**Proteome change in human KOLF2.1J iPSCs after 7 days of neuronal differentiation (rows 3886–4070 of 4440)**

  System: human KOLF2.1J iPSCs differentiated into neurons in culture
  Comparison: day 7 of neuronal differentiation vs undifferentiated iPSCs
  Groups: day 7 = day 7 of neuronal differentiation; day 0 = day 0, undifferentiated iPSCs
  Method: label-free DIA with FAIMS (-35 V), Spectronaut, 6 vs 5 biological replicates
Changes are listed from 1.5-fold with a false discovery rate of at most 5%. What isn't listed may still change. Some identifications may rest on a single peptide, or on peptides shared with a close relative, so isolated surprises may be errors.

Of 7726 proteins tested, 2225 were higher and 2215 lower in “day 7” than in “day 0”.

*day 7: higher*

| Gene name | Accession | Fold | Consistent replicates | q |
| --- | --- | --- | --- | --- |
| YJU2B | P13994 | 1.7x | 6/6 | 0.002 |
| GLRX | P35754 | 1.7x | 6/6 | 0.004 |
| ZNF629 | Q9UEG4 | 1.7x | 6/6 | 5e-06 |
| ARHGAP39 | Q9C0H5 | 1.7x | 5/5 | 0.003 |
| BCAT1 | P54687 | 1.7x | 6/6 | 0.0001 |
| NDUFB6 | O95139 | 1.7x | 6/6 | 0.02 |
| CMC1 | Q7Z7K0 | 1.7x | 6/6 | 0.0004 |
| GSK3A | P49840 | 1.7x | 6/6 | 1e-07 |
| H1-3 | P16402 | 1.7x | 6/6 | 0.0004 |
| PCK2 | Q16822 | 1.7x | 6/6 | 3e-07 |
| RALGAPA2 | Q2PPJ7 | 1.7x | 6/6 | 0.01 |
| WASHC1/WASH3P/WASH2P | A8K0Z3 | 1.7x | 6/6 | 5e-06 |
| GAMT | Q14353 | 1.7x | 6/6 | 5e-05 |
| DIS3L2 | Q8IYB7 | 1.7x | 6/6 | 6e-05 |
| ME2 | P23368 | 1.7x | 6/6 | 8e-07 |
| KPNA1 | P52294 | 1.7x | 6/6 | 0.0009 |
| HNRNPA2B1 | P22626 | 1.7x | 6/6 | 7e-05 |
| GDI2 | P50395 | 1.7x | 6/6 | 0.01 |
| MEST | Q5EB52 | 1.7x | 6/6 | 0.02 |
| FPGT | O14772 | 1.7x | 6/6 | 0.0004 |
| TRRAP | Q9Y4A5 | 1.7x | 6/6 | 9e-07 |
| ZNF202 | O95125 | 1.7x | 5/5 | 0.01 |
| PHYHIP | Q92561 | 1.7x | 6/6 | 0.02 |
| DNAJB2 | P25686 | 1.7x | 6/6 | 0.004 |
| MINDY3 | Q9H8M7 | 1.7x | 6/6 | 6e-06 |
| ZNF592 | Q92610 | 1.7x | 6/6 | 0.0001 |
| ATP5MJ | P56378 | 1.7x | 6/6 | 0.01 |
| MSL1 | Q68DK7 | 1.7x | 6/6 | 0.0003 |
| HSD17B12 | Q53GQ0 | 1.7x | 6/6 | 0.001 |
| ATP6AP1 | Q15904 | 1.7x | 6/6 | 1e-06 |
| ABCB7 | O75027 | 1.7x | 6/6 | 3e-05 |
| DERA | Q9Y315 | 1.7x | 6/6 | 3e-06 |
| RING1 | Q06587 | 1.7x | 6/6 | 0.0003 |
| PDLIM4 | P50479 | 1.7x | 6/6 | 0.002 |
| TRAPPC4 | Q9Y296 | 1.7x | 6/6 | 7e-07 |
| RTL9 | Q8NET4 | 1.7x | 6/6 | 7e-07 |
| LMNB1 | P20700 | 1.7x | 6/6 | 0.001 |
| SSBP3 | Q9BWW4 | 1.7x | 6/6 | 0.0007 |
| PRDX2 | P32119 | 1.7x | 6/6 | 2e-06 |
| CD59 | P13987 | 1.7x | 6/6 | 0.001 |
| NDUFS8 | O00217 | 1.7x | 5/6 | 0.03 |
| TMX1 | Q9H3N1 | 1.7x | 6/6 | 3e-06 |
| USP40 | Q9NVE5 | 1.7x | 6/6 | 0.008 |
| ALAD | P13716 | 1.7x | 6/6 | 0.0002 |
| ATP13A1 | Q9HD20 | 1.7x | 6/6 | 4e-06 |
| CLSTN2 | Q9H4D0 | 1.7x | 6/6 | 0.04 |
| TARS3 | A2RTX5 | 1.7x | 6/6 | 1e-05 |
| RBM15B | Q8NDT2 | 1.7x | 6/6 | 1e-05 |
| PCGF3 | Q3KNV8 | 1.7x | 6/6 | 0.02 |
| CENPVL3 | A0A0U1RRI6 | 1.7x | 6/6 | 0.005 |
| ECSIT | Q9BQ95 | 1.7x | 6/6 | 3e-06 |
| ARF4 | P18085 | 1.7x | 6/6 | 0.04 |
| CPPED1 | Q9BRF8 | 1.7x | 6/6 | 0.005 |
| KIDINS220 | Q9ULH0 | 1.7x | 6/6 | 7e-06 |
| VPS33A | Q96AX1 | 1.7x | 6/6 | 0.0002 |
| HECTD3 | Q5T447 | 1.7x | 6/6 | 0.0002 |
| PANX1 | Q96RD7 | 1.7x | 6/6 | 0.005 |
| POLG2 | Q9UHN1 | 1.7x | 6/6 | 0.003 |
| TOMM70 | O94826 | 1.7x | 6/6 | 1e-06 |
| KIFAP3 | Q92845 | 1.7x | 5/6 | 0.03 |
| ANKS1A | Q92625 | 1.7x | 6/6 | 0.003 |
| TENM3 | Q9P273 | 1.7x | 6/6 | 7e-06 |
| ARPC2 | O15144 | 1.7x | 6/6 | 7e-06 |
| GLYR1 | Q49A26 | 1.7x | 6/6 | 0.002 |
| AMDHD2 | Q9Y303 | 1.7x | 5/6 | 0.02 |
| JMJD7 | P0C870 | 1.7x | 6/6 | 0.02 |
| FDX2 | Q6P4F2 | 1.7x | 6/6 | 0.0006 |
| VMA12 | Q8N511 | 1.7x | 5/6 | 0.04 |
| MEX3B | Q6ZN04 | 1.7x | 4/4 | 0.02 |
| GLUD1 | P00367 | 1.7x | 6/6 | 1e-06 |
| SGPL1 | O95470 | 1.7x | 6/6 | 3e-06 |
| WDR48 | Q8TAF3 | 1.7x | 6/6 | 6e-07 |
| KATNB1 | Q9BVA0 | 1.7x | 6/6 | 4e-06 |
| MTPN | P58546 | 1.7x | 6/6 | 0.002 |
| NARS2 | Q96I59 | 1.7x | 6/6 | 5e-06 |
| HMG20B | Q9P0W2 | 1.7x | 5/5 | 0.01 |
| VPS41 | P49754 | 1.7x | 6/6 | 0.005 |
| QPRT | Q15274 | 1.7x | 6/6 | 0.0006 |
| CKAP4 | Q07065 | 1.7x | 6/6 | 5e-06 |
| PFDN2 | Q9UHV9 | 1.7x | 6/6 | 0.003 |
| TMEM205 | Q6UW68 | 1.7x | 6/6 | 1e-07 |
| PIGO | Q8TEQ8 | 1.7x | 6/6 | 0.0003 |
| CAPZB | P47756 | 1.7x | 6/6 | 2e-07 |
| KIF20B | Q96Q89 | 1.7x | 5/6 | 0.04 |
| JUND | P17535 | 1.7x | 6/6 | 0.0006 |
| ATE1 | F5GXE4 | 1.7x | 6/6 | 0.0005 |
| MRPL46 | Q9H2W6 | 1.7x | 6/6 | 0.002 |
| MFHAS1 | Q9Y4C4 | 1.7x | 6/6 | 0.003 |
| CYTH2 | Q99418 | 1.7x | 6/6 | 0.0006 |
| MAPK7 | Q13164 | 1.7x | 6/6 | 0.0001 |
| DCP1A | Q9NPI6 | 1.7x | 6/6 | 0.003 |
| TMEM192 | Q8IY95 | 1.7x | 6/6 | 2e-05 |
| USP12 | O75317 | 1.7x | 6/6 | 0.05 |

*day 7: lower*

| Gene | Accession | Fold | Consistent replicates | q |
| --- | --- | --- | --- | --- |
| NOP9 | Q86U38 | 1.7x | 6/6 | 2e-05 |
| WDFY1 | Q8IWB7 | 1.7x | 6/6 | 0.0003 |
| BRIX1 | Q8TDN6 | 1.7x | 6/6 | 0.02 |
| FBXL18 | Q96ME1 | 1.7x | 6/6 | 6e-07 |
| ERCC2 | P18074 | 1.7x | 6/6 | 3e-05 |
| PRKD3 | O94806 | 1.7x | 5/6 | 0.02 |
| KCMF1 | Q9P0J7 | 1.7x | 6/6 | 0.004 |
| UBE4A | Q14139 | 1.7x | 5/6 | 0.009 |
| PLA2G6 | O60733 | 1.7x | 6/6 | 0.04 |
| DYNC2H1 | Q8NCM8 | 1.7x | 6/6 | 0.003 |
| TNPO3 | Q9Y5L0 | 1.7x | 6/6 | 7e-06 |
| PPIG | Q13427 | 1.7x | 6/6 | 0.02 |
| TRUB1 | Q8WWH5 | 1.7x | 6/6 | 0.0008 |
| PLPP3 | O14495 | 1.7x | 6/6 | 0.005 |
| POFUT2 | Q9Y2G5 | 1.7x | 6/6 | 0.001 |
| DDX56 | Q9NY93 | 1.7x | 6/6 | 1e-07 |
| CLP1 | Q92989 | 1.7x | 6/6 | 0.01 |
| PTBP3 | O95758 | 1.7x | 6/6 | 0.006 |
| SAXO3 | A0A1B0GTJ6 | 1.7x | 6/6 | 2e-06 |
| POLR3F | Q9H1D9 | 1.7x | 6/6 | 0.0006 |
| BOLA2 | Q9H3K6 | 1.7x | 6/6 | 0.006 |
| MED25 | Q71SY5 | 1.7x | 6/6 | 0.0006 |
| APEH | P13798 | 1.7x | 6/6 | 9e-06 |
| BIRC6 | Q9NR09 | 1.7x | 6/6 | 8e-07 |
| ZBTB48 | P10074 | 1.7x | 6/6 | 0.02 |
| TARBP2 | Q15633 | 1.7x | 6/6 | 0.0003 |
| ICA1 | Q05084 | 1.7x | 5/5 | 0.01 |
| PTPN13 | Q12923 | 1.7x | 6/6 | 2e-05 |
| CSNK1G3 | Q9Y6M4 | 1.7x | 6/6 | 1e-05 |
| MAP2K1 | Q02750 | 1.7x | 6/6 | 0.003 |
| OLA1 | Q9NTK5 | 1.7x | 6/6 | 0.0006 |
| EXOSC6 | Q5RKV6 | 1.7x | 6/6 | 5e-07 |
| ELP5 | Q8TE02 | 1.6x | 5/6 | 0.01 |
| GAN | Q9H2C0 | 1.6x | 6/6 | 4e-06 |
| WDR46 | O15213 | 1.6x | 6/6 | 1e-05 |
| DENND1A | Q8TEH3 | 1.6x | 6/6 | 0.001 |
| TAF1C | Q15572 | 1.6x | 6/6 | 0.001 |
| RBM28 | Q9NW13 | 1.6x | 6/6 | 2e-06 |
| SRP54 | P61011 | 1.6x | 6/6 | 0.002 |
| EBNA1BP2 | Q99848 | 1.6x | 6/6 | 2e-05 |
| FKBP3 | Q00688 | 1.6x | 6/6 | 0.01 |
| CASP9 | P55211 | 1.6x | 6/6 | 0.0007 |
| IGBP1 | P78318 | 1.6x | 6/6 | 0.004 |
| ANAPC2 | Q9UJX6 | 1.6x | 6/6 | 0.0002 |
| XRCC4 | Q13426 | 1.6x | 6/6 | 0.008 |
| MEMO1 | Q9Y316 | 1.6x | 5/6 | 0.02 |
| TAF4 | O00268 | 1.6x | 6/6 | 2e-05 |
| LZTFL1 | Q9NQ48 | 1.6x | 5/6 | 0.03 |
| TCEA1 | P23193 | 1.6x | 6/6 | 9e-06 |
| TDRD3 | Q9H7E2 | 1.6x | 6/6 | 0.004 |
| ALMS1 | Q8TCU4 | 1.6x | 6/6 | 0.001 |
| SENP6 | Q9GZR1 | 1.6x | 6/6 | 0.0006 |
| RTF2 | Q9BY42 | 1.6x | 6/6 | 0.0003 |
| MTMR14 | Q8NCE2 | 1.6x | 6/6 | 1e-05 |
| EIF2S2 | P20042 | 1.6x | 6/6 | 2e-07 |
| ZNF347 | Q96SE7 | 1.6x | 6/6 | 8e-06 |
| TMEM109 | Q9BVC6 | 1.6x | 3/3 | 0.01 |
| ITPA | Q9BY32 | 1.6x | 6/6 | 0.003 |
| HDAC3 | O15379 | 1.6x | 6/6 | 0.02 |
| ITCH | Q96J02 | 1.6x | 6/6 | 0.02 |
| PCBP2 | Q15366 | 1.6x | 6/6 | 2e-05 |
| RPS27 | P42677 | 1.6x | 6/6 | 0.007 |
| OTUD7B | Q6GQQ9 | 1.6x | 6/6 | 0.0004 |
| LARS1 | Q9P2J5 | 1.6x | 6/6 | 6e-06 |
| ELOVL5 | Q9NYP7 | 1.6x | 6/6 | 0.006 |
| MED14 | O60244 | 1.6x | 6/6 | 7e-06 |
| ATG5 | Q9H1Y0 | 1.6x | 6/6 | 0.0005 |
| GPALPP1 | Q8IXQ4 | 1.6x | 6/6 | 0.0003 |
| MOB1B/MOB1A | Q7L9L4 | 1.6x | 5/6 | 0.006 |
| TBCD | Q9BTW9 | 1.6x | 6/6 | 5e-07 |
| BRAP | Q7Z569 | 1.6x | 6/6 | 1e-05 |
| PACSIN2 | Q9UNF0 | 1.6x | 6/6 | 1e-06 |
| SPIN2A/SPIN2B | Q99865 | 1.6x | 5/6 | 0.02 |
| RTTN | Q86VV8 | 1.6x | 6/6 | 0.01 |
| SAMD4B | Q5PRF9 | 1.6x | 6/6 | 0.005 |
| EYA3 | Q99504 | 1.6x | 6/6 | 0.0002 |
| RPL13A | P40429 | 1.6x | 6/6 | 8e-06 |
| GPATCH8 | Q9UKJ3 | 1.6x | 6/6 | 0.004 |
| VPS4B | O75351 | 1.6x | 6/6 | 2e-06 |
| MRC2 | Q9UBG0 | 1.6x | 6/6 | 0.0006 |
| DDX18 | Q9NVP1 | 1.6x | 6/6 | 2e-05 |
| SAP130 | A0A2R8YDB8 | 1.6x | 6/6 | 0.0002 |
| RCE1 | Q9Y256 | 1.6x | 6/6 | 0.0002 |
| THOC7 | Q6I9Y2 | 1.6x | 6/6 | 0.008 |
| USP13 | Q92995 | 1.6x | 6/6 | 0.002 |
| RIOX1 | Q9H6W3 | 1.6x | 6/6 | 3e-06 |
| EML4 | Q9HC35 | 1.6x | 6/6 | 1e-05 |
| FBXO21 | O94952 | 1.6x | 4/5 | 0.04 |
| ZNF799/ZNF443 | Q96GE5 | 1.6x | 6/6 | 0.006 |
| STK25 | O00506 | 1.6x | 6/6 | 2e-06 |
| CYP39A1 | Q9NYL5 | 1.6x | 6/6 | 0.0003 |
| ANXA6 | P08133 | 1.6x | 6/6 | 0.005 |